Title: yaaT (Stage 0 sporulation protein YaaT), Bacillus subtilis

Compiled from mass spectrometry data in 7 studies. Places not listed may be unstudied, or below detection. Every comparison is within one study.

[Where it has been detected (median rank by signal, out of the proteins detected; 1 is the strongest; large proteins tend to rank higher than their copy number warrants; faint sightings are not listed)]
• cultured cells [#770 of 1700 (6 studies, 540 to 880)]
• pellicle biofilm [#1100 of 2500 (1 study)]

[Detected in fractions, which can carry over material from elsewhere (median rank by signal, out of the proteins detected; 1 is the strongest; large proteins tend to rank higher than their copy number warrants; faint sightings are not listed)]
• cultured cells, soluble fraction [#480 of 1700 (1 study)]

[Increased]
• ymcA deletion vs wild type, before heat shock, in Bacillus subtilis cultures grown in LB medium at 37 °C: 2.2-fold (n=3)
• ymcA deletion vs wild type, late exponential phase, in Bacillus subtilis 168 cells grown in LB: 1.5-fold (n=4)

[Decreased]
• 30 min at 54 °C vs before heat shock, ymcA deletion, in Bacillus subtilis cultures grown in LB medium at 37 °C: 3.1-fold (n=3)
• 60 min at 54 °C vs before heat shock, ymcA deletion, in Bacillus subtilis cultures grown in LB medium at 37 °C: 3.3-fold (n=3)
• transition phase vs late exponential phase, ymcA deletion, in Bacillus subtilis 168 cells grown in LB: 2.2-fold (n=4)
• 20 h vs 8 h of biofilm growth, in pellicle biofilm of Bacillus subtilis NCIB 3610: 3.2-fold (n=3)
• 32 h vs 8 h of biofilm growth, in pellicle biofilm of Bacillus subtilis NCIB 3610: 2.2-fold (n=3)